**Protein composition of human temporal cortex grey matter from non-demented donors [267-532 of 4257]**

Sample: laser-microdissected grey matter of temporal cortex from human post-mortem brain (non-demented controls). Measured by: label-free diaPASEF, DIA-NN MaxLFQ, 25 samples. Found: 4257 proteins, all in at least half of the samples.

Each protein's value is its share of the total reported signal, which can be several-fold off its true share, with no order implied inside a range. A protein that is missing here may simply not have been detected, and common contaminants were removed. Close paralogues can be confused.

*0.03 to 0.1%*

| Gene | Accession | Description |
| --- | --- | --- |
| AARS1 | P49588 | Alanine--tRNA ligase, cytoplasmic |
| ABAT | P80404 | 4-aminobutyrate aminotransferase, mitochondrial |
| ABI2 | Q9NYB9 | Abl interactor 2 |
| ABR | Q12979 | Active breakpoint cluster region-related protein |
| ACAT1 | P24752 | Acetyl-CoA acetyltransferase, mitochondrial |
| ACTN1 | P12814 | Alpha-actinin-1 |
| ACTN4 | O43707 | Alpha-actinin-4 |
| ACTR10 | Q9NZ32 | Actin-related protein 10 |
| ACTR2 | P61160 | Actin-related protein 2 |
| ADD3 | Q9UEY8 | Gamma-adducin |
| AGK | Q53H12 | Acylglycerol kinase, mitochondrial |
| AK5 | Q9Y6K8 | Adenylate kinase isoenzyme 5 |
| ALDH1L1 | O75891 | Cytosolic 10-formyltetrahydrofolate dehydrogenase |
| ALDH5A1 | P51649 | Succinate-semialdehyde dehydrogenase, mitochondrial |
| ALDH6A1 | Q02252 | Methylmalonate-semialdehyde/malonate-semialdehyde dehydrogenase [acylating], mitochondrial |
| ANXA5 | P08758 | Annexin A5 |
| AP1B1 | Q10567 | AP-1 complex subunit beta-1 |
| AP2A2 | O94973 | AP-2 complex subunit alpha-2 |
| APMAP | Q9HDC9 | Adipocyte plasma membrane-associated protein |
| APOD | P05090 | Apolipoprotein D |
| APOE | P02649 | Apolipoprotein E |
| APOO | Q9BUR5 | MICOS complex subunit MIC26 |
| AQP4 | P55087 | Aquaporin-4 |
| ARF3/ARF1 | P61204 | ADP-ribosylation factor 3 |
| ARF5 | P84085 | ADP-ribosylation factor 5 |
| ARHGAP1 | Q07960 | Rho GTPase-activating protein 1 |
| ARHGDIA | P52565 | Rho GDP-dissociation inhibitor 1 |
| ARL2 | P36404 | ADP-ribosylation factor-like protein 2 |
| ARL6IP5 | O75915 | PRA1 family protein 3 |
| ARPC1A | Q92747 | Actin-related protein 2/3 complex subunit 1A |
| ARPC2 | O15144 | Actin-related protein 2/3 complex subunit 2 |
| ARPC3 | O15145 | Actin-related protein 2/3 complex subunit 3 |
| ASAH1 | Q13510 | Acid ceramidase |
| ATP1B2 | P14415 | Sodium/potassium-transporting ATPase subunit beta-2 |
| ATP2B2 | Q01814 | Plasma membrane calcium-transporting ATPase 2 |
| ATP4A | P20648 | Potassium-transporting ATPase alpha chain 1 |
| ATP5F1D | P30049 | ATP synthase F(1) complex subunit delta, mitochondrial |
| ATP5MK | Q96IX5 | ATP synthase F(0) complex subunit k, mitochondrial |
| ATP6V1B1/ATP6V1B2 | P15313 | V-type proton ATPase subunit B, kidney isoform |
| ATP6V1C1 | P21283 | V-type proton ATPase subunit C 1 |
| ATP6V1D | Q9Y5K8 | V-type proton ATPase subunit D |
| ATP8A1 | Q9Y2Q0 | Phospholipid-transporting ATPase IA |
| BCAP31 | P51572 | B-cell receptor-associated protein 31 |
| BIN1 | O00499 | Myc box-dependent-interacting protein 1 |
| BSN | Q9UPA5 | Protein bassoon |
| CA2 | P00918 | Carbonic anhydrase 2 |
| CACNA2D1 | P54289 | Voltage-dependent calcium channel subunit alpha-2/delta-1 |
| CADM4 | Q8NFZ8 | Cell adhesion molecule 4 |
| CADPS | Q9ULU8 | Calcium-dependent secretion activator 1 |
| CALM1/CALM2/CALM3 | P0DP23 | Calmodulin-1 |
| CAMK2G | Q13555 | Calcium/calmodulin-dependent protein kinase type II subunit gamma |
| CANX | P27824 | Calnexin |
| CAPZB | P47756 | F-actin-capping protein subunit beta |
| CBR1 | P16152 | Carbonyl reductase [NADPH] 1 |
| CCT2 | P78371 | T-complex protein 1 subunit beta |
| CCT3 | P49368 | T-complex protein 1 subunit gamma |
| CCT6A | P40227 | T-complex protein 1 subunit zeta |
| CCT8 | P50990 | T-complex protein 1 subunit theta |
| CD9 | P21926 | CD9 antigen |
| CEND1 | Q8N111 | Cell cycle exit and neuronal differentiation protein 1 |
| CLTA | P09496 | Clathrin light chain A |
| CLU | P10909 | Clusterin |
| CMPK1 | P30085 | UMP-CMP kinase |
| CNDP2 | Q96KP4 | Cytosolic non-specific dipeptidase |
| CNTNAP1 | P78357 | Contactin-associated protein 1 |
| COX5B | P10606 | Cytochrome c oxidase subunit 5B, mitochondrial |
| COX6C | P09669 | Cytochrome c oxidase subunit 6C |
| COX7A2 | P14406 | Cytochrome c oxidase subunit 7A2, mitochondrial |
| CRYAB | P02511 | Alpha-crystallin B chain |
| CTNNA2 | P26232 | Catenin alpha-2 |
| CYB5B | O43169 | Cytochrome b5 type B |
| CYB5R3 | P00387 | NADH-cytochrome b5 reductase 3 |
| CYC1 | P08574 | Cytochrome c1, heme protein, mitochondrial |
| CYFIP1/CYFIP2 | Q7L576 | Cytoplasmic FMR1-interacting protein 1 |
| CYFIP2 | Q96F07 | Cytoplasmic FMR1-interacting protein 2 |
| CYRIB | Q9NUQ9 | CYFIP-related Rac1 interactor B |
| DCLK1 | O15075 | Serine/threonine-protein kinase DCLK1 |
| DCTN1 | Q14203 | Dynactin subunit 1 |
| DCTN2 | Q13561 | Dynactin subunit 2 |
| DDAH1 | O94760 | N(G),N(G)-dimethylarginine dimethylaminohydrolase 1 |
| DDX39A/DDX39B | O00148 | ATP-dependent RNA helicase DDX39A |
| DLG4 | P78352 | Disks large homolog 4 |
| DNAJC5 | Q9H3Z4 | DnaJ homolog subfamily C member 5 |
| DNAJC6 | O75061 | Auxilin |
| DPP6 | P42658 | A-type potassium channel modulatory protein DPP6 |
| DYNC1LI2 | O43237 | Cytoplasmic dynein 1 light intermediate chain 2 |
| EEF1A1/EEF1A1P5 | P68104 | Elongation factor 1-alpha 1 |
| EEF1B2 | P24534 | Elongation factor 1-beta |
| EEF1G | P26641 | Elongation factor 1-gamma |
| EEF2 | P13639 | Elongation factor 2 |
| EHD3 | Q9NZN3 | EH domain-containing protein 3 |
| EIF4A2 | Q14240 | Eukaryotic initiation factor 4A-II |
| ENO1 | P06733 | Alpha-enolase |
| ENOPH1 | Q9UHY7 | Enolase-phosphatase E1 |
| EPHX1 | P07099 | Epoxide hydrolase 1 |
| FABP7 | O15540 | Fatty acid-binding protein, brain |
| FARSA | Q9Y285 | Phenylalanine--tRNA ligase alpha subunit |
| FH | P07954 | Fumarate hydratase, mitochondrial |
| FLOT2 | Q14254 | Flotillin-2 |
| FSCN1 | Q16658 | Fascin |
| FTH1 | P02794 | Ferritin heavy chain |
| GAP43 | P17677 | Neuromodulin |
| GDI2 | P50395 | Rab GDP dissociation inhibitor beta |
| GET3 | O43681 | ATPase GET3 |
| GIT1 | Q9Y2X7 | ARF GTPase-activating protein GIT1 |
| GLUL | P15104 | Glutamine synthetase |
| GNA11 | P29992 | Guanine nucleotide-binding protein subunit alpha-11 |
| GPD1L | Q8N335 | Glycerol-3-phosphate dehydrogenase 1-like protein |
| GPD2 | P43304 | Glycerol-3-phosphate dehydrogenase, mitochondrial |
| GSTO1 | P78417 | Glutathione S-transferase omega-1 |
| H2AC4/H2AZ1/H2AC11/… | P04908 | Histone H2A type 1-B/E |
| HADHA | P40939 | Trifunctional enzyme subunit alpha, mitochondrial |
| HADHB | P55084 | Trifunctional enzyme subunit beta, mitochondrial |
| HAPLN1 | P10915 | Hyaluronan and proteoglycan link protein 1 |
| HAPLN2 | Q9GZV7 | Hyaluronan and proteoglycan link protein 2 |
| HEPACAM | Q14CZ8 | Hepatic and glial cell adhesion molecule |
| HNRNPA1 | P09651 | Heterogeneous nuclear ribonucleoprotein A1 |
| HNRNPA3 | P51991 | Heterogeneous nuclear ribonucleoprotein A3 |
| HNRNPC | P07910 | Heterogeneous nuclear ribonucleoproteins C1/C2 |
| HNRNPK | P61978 | Heterogeneous nuclear ribonucleoprotein K |
| HNRNPU | Q00839 | Heterogeneous nuclear ribonucleoprotein U |
| HP1BP3 | Q5SSJ5 | Heterochromatin protein 1-binding protein 3 |
| HRAS | P01112 | GTPase HRas |
| HSPA13 | P48723 | Heat shock 70 kDa protein 13 |
| HSPA2 | P54652 | Heat shock-related 70 kDa protein 2 |
| HSPA4 | P34932 | Heat shock 70 kDa protein 4 |
| HSPA5 | P11021 | Endoplasmic reticulum chaperone BiP |
| HSPB1 | P04792 | Heat shock protein beta-1 |
| HSPH1 | Q92598 | Heat shock protein 105 kDa |
| ICAM5 | Q9UMF0 | Intercellular adhesion molecule 5 |
| IDH3A | P50213 | Isocitrate dehydrogenase [NAD] subunit alpha, mitochondrial |
| IDH3G | P51553 | Isocitrate dehydrogenase [NAD] subunit gamma, mitochondrial |
| KBTBD11 | O94819 | Kelch repeat and BTB domain-containing protein 11 |
| L1CAM | P32004 | Neural cell adhesion molecule L1 |
| LANCL1 | O43813 | Glutathione S-transferase LANCL1 |
| LASP1 | Q14847 | LIM and SH3 domain protein 1 |
| LETM1 | O95202 | Mitochondrial proton/calcium exchanger protein |
| LRPPRC | P42704 | Leucine-rich PPR motif-containing protein, mitochondrial |
| LSAMP | Q13449 | Limbic system-associated membrane protein |
| MAG | P20916 | Myelin-associated glycoprotein |
| MAOA | P21397 | Amine oxidase [flavin-containing] A |
| MAOB | P27338 | Amine oxidase [flavin-containing] B |
| MAP1A | P78559 | Microtubule-associated protein 1A |
| MAP1LC3A | Q9H492 | Microtubule-associated protein 1 light chain 3 alpha |
| MAP2K1 | Q02750 | Dual specificity mitogen-activated protein kinase kinase 1 |
| MAP6 | Q96JE9 | Microtubule-associated protein 6 |
| MAPK3 | P27361 | Mitogen-activated protein kinase 3 |
| MAPRE2 | Q15555 | Microtubule-associated protein RP/EB family member 2 |
| MAPT | P10636 | Microtubule-associated protein tau |
| ME3 | Q16798 | NADP-dependent malic enzyme, mitochondrial |
| MGST3 | O14880 | Glutathione S-transferase 3, mitochondrial |
| MOG | Q16653 | Myelin-oligodendrocyte glycoprotein |
| MTCH1 | Q9NZJ7 | Mitochondrial carrier homolog 1 |
| MTHFD1 | P11586 | C-1-tetrahydrofolate synthase, cytoplasmic |
| MYADM | Q96S97 | Myeloid-associated differentiation marker |
| MYO5A | Q9Y4I1 | Unconventional myosin-Va |
| NAP1L4 | Q99733 | Nucleosome assembly protein 1-like 4 |
| NARS1 | O43776 | Asparagine--tRNA ligase, cytoplasmic |
| NCAM2 | O15394 | Neural cell adhesion molecule 2 |
| NCEH1 | Q6PIU2 | Neutral cholesterol ester hydrolase 1 |
| NCKAP1 | Q9Y2A7 | Nck-associated protein 1 |
| NCKAP1L/NCKAP1 | P55160 | Nck-associated protein 1-like |
| NDRG3 | Q9UGV2 | Protein NDRG3 |
| NDRG4 | Q9ULP0 | Protein NDRG4 |
| NDUFA10 | O95299 | NADH dehydrogenase [ubiquinone] 1 alpha subcomplex subunit 10, mitochondrial |
| NDUFA11 | Q86Y39 | NADH dehydrogenase [ubiquinone] 1 alpha subcomplex subunit 11 |
| NDUFA9 | Q16795 | NADH dehydrogenase [ubiquinone] 1 alpha subcomplex subunit 9, mitochondrial |
| NDUFB10 | O96000 | NADH dehydrogenase [ubiquinone] 1 beta subcomplex subunit 10 |
| NDUFB3 | O43676 | NADH dehydrogenase [ubiquinone] 1 beta subcomplex subunit 3 |
| NDUFB4 | O95168 | NADH dehydrogenase [ubiquinone] 1 beta subcomplex subunit 4 |
| NDUFB8 | O95169 | NADH dehydrogenase [ubiquinone] 1 beta subcomplex subunit 8, mitochondrial |
| NDUFC2 | O95298 | NADH dehydrogenase [ubiquinone] 1 subunit C2 |
| NDUFS2 | O75306 | NADH dehydrogenase [ubiquinone] iron-sulfur protein 2, mitochondrial |
| NDUFS8 | O00217 | NADH dehydrogenase [ubiquinone] iron-sulfur protein 8, mitochondrial |
| NDUFV1 | P49821 | NADH dehydrogenase [ubiquinone] flavoprotein 1, mitochondrial |
| NEFH | P12036 | Neurofilament heavy polypeptide |
| NIPSNAP1 | Q9BPW8 | Protein NipSnap homolog 1 |
| NIPSNAP2 | O75323 | Protein NipSnap homolog 2 |
| NPEPPSL1/NPEPPS | A6NEC2 | Puromycin-sensitive aminopeptidase-like protein |
| NPTX1 | Q15818 | Neuronal pentraxin-1 |
| NRCAM | Q92823 | Neuronal cell adhesion molecule |
| OGDH | Q02218 | 2-oxoglutarate dehydrogenase complex component E1 |
| OMG | P23515 | Oligodendrocyte-myelin glycoprotein |
| OPA1 | O60313 | Dynamin-like GTPase OPA1, mitochondrial |
| PACS1 | Q6VY07 | Phosphofurin acidic cluster sorting protein 1 |
| PAFAH1B1 | P43034 | Platelet-activating factor acetylhydrolase IB subunit beta |
| PCBP1 | Q15365 | Poly(rC)-binding protein 1 |
| PCBP2 | Q15366 | Poly(rC)-binding protein 2 |
| PDE2A | O00408 | cGMP-dependent 3',5'-cyclic phosphodiesterase |
| PDHA1 | P08559 | Pyruvate dehydrogenase E1 component subunit alpha, somatic form, mitochondrial |
| PDIA3 | P30101 | Protein disulfide-isomerase A3 |
| PEA15 | Q15121 | Astrocytic phosphoprotein PEA-15 |
| PEBP1 | P30086 | Phosphatidylethanolamine-binding protein 1 |
| PFKL | P17858 | ATP-dependent 6-phosphofructokinase, liver type |
| PFN1 | P07737 | Profilin-1 |
| PGM2L1 | Q6PCE3 | Glucose 1,6-bisphosphate synthase |
| PHF24 | Q9UPV7 | PHD finger protein 24 |
| PHYHIP | Q92561 | Phytanoyl-CoA hydroxylase-interacting protein |
| PIN1 | Q13526 | Peptidyl-prolyl cis-trans isomerase NIMA-interacting 1 |
| PLCB1 | Q9NQ66 | 1-phosphatidylinositol 4,5-bisphosphate phosphodiesterase beta-1 |
| PLLP | Q9Y342 | Plasmolipin |
| PPP3CB | P16298 | Serine/threonine-protein phosphatase 2B catalytic subunit beta isoform |
| PPP3R1 | P63098 | Calcineurin subunit B type 1 |
| PPT1 | P50897 | Palmitoyl-protein thioesterase 1 |
| PRAF2 | O60831 | PRA1 family protein 2 |
| PRDX1 | Q06830 | Peroxiredoxin-1 |
| PRDX2 | P32119 | Peroxiredoxin-2 |
| PRDX6 | P30041 | Peroxiredoxin-6 |
| PRKAR2B | P31323 | cAMP-dependent protein kinase type II-beta regulatory subunit |
| PRKCG | P05129 | Protein kinase C gamma type |
| PRXL2A | Q9BRX8 | Peroxiredoxin-like 2A |
| PSAP | P07602 | Prosaposin |
| PSAT1 | Q9Y617 | Phosphoserine aminotransferase |
| PTPA | Q15257 | Serine/threonine-protein phosphatase 2A activator |
| RAB14 | P61106 | Ras-related protein Rab-14 |
| RAB18 | Q9NP72 | Ras-related protein Rab-18 |
| RAB27B | O00194 | Ras-related protein Rab-27B |
| RAB3D | O95716 | Ras-related protein Rab-3D |
| RAB5C | P51148 | Ras-related protein Rab-5C |
| RALA | P11233 | Ras-related protein Ral-A |
| RAN | P62826 | GTP-binding nuclear protein Ran |
| RAP1A | P62834 | Ras-related protein Rap-1A |
| RAP1GDS1 | P52306 | Rap1 GTPase-GDP dissociation stimulator 1 |
| REEP5 | Q00765 | Receptor expression-enhancing protein 5 |
| RHOB | P62745 | Rho-related GTP-binding protein RhoB |
| RNH1 | P13489 | Ribonuclease inhibitor |
| RPH3A | Q9Y2J0 | Rabphilin-3A |
| RPS9 | P46781 | Small ribosomal subunit protein uS4 |
| RUFY3 | Q7L099 | Protein RUFY3 |
| SAMM50 | Q9Y512 | Sorting and assembly machinery component 50 homolog |
| SAR1A/SAR1B | Q9NR31 | Small COPII coat GTPase SAR1A |
| SCAMP5 | Q8TAC9 | Secretory carrier-associated membrane protein 5 |
| SCCPDH | Q8NBX0 | Saccharopine dehydrogenase-like oxidoreductase |
| SCRN1 | Q12765 | Secernin-1 |
| SEPTIN9 | Q9UHD8 | Septin-9 |
| SERPINA1 | P01009 | Alpha-1-antitrypsin |
| SH3GL3 | Q99963 | Endophilin-A3 |
| SH3GLB2 | Q9NR46 | Endophilin-B2 |
| SLC12A5 | Q9H2X9 | Solute carrier family 12 member 5 |
| SLC1A4 | P43007 | Neutral amino acid transporter A |
| SLC2A3 | P11169 | Solute carrier family 2, facilitated glucose transporter member 3 |
| SLC3A2 | P08195 | Amino acid transporter heavy chain SLC3A2 |
| SLC44A2 | Q8IWA5 | Choline transporter-like protein 2 |
| SLC6A11 | P48066 | Sodium- and chloride-dependent GABA transporter 3 |
| SLC6A17 | Q9H1V8 | Sodium-dependent neutral amino acid transporter SLC6A17 |
| SLC8A2 | Q9UPR5 | Sodium/calcium exchanger 2 |
| SNCB | Q16143 | Beta-synuclein |
| SPTBN2 | O15020 | Spectrin beta chain, non-erythrocytic 2 |
| SUCLA2 | Q9P2R7 | Succinate--CoA ligase [ADP-forming] subunit beta, mitochondrial |
| SYNGAP1 | Q96PV0 | Ras/Rap GTPase-activating protein SynGAP |
| SYNJ1 | O43426 | Synaptojanin-1 |
| SYNPO | Q8N3V7 | Synaptopodin |
| TBC1D24 | Q9ULP9 | TBC1 domain family member 24 |
| TCP1 | P17987 | T-complex protein 1 subunit alpha |
| TKT | P29401 | Transketolase |
| TMEM30A | Q9NV96 | Cell cycle control protein 50A |
| TOMM70 | O94826 | Mitochondrial import receptor subunit TOM70 |
| TPI1 | P60174 | Triosephosphate isomerase |
| TPM3 | P06753 | Tropomyosin alpha-3 chain |
| TRIM2 | Q9C040 | Tripartite motif-containing protein 2 |
| UBE2M | P61081 | NEDD8-conjugating enzyme Ubc12 |
| UGP2 | Q16851 | UTP--glucose-1-phosphate uridylyltransferase |
| UQCRFS1 | P47985 | Cytochrome b-c1 complex subunit Rieske, mitochondrial |
| USP14 | P54578 | Ubiquitin carboxyl-terminal hydrolase 14 |
| USP47 | Q96K76 | Ubiquitin carboxyl-terminal hydrolase 47 |
| WDR1 | O75083 | WD repeat-containing protein 1 |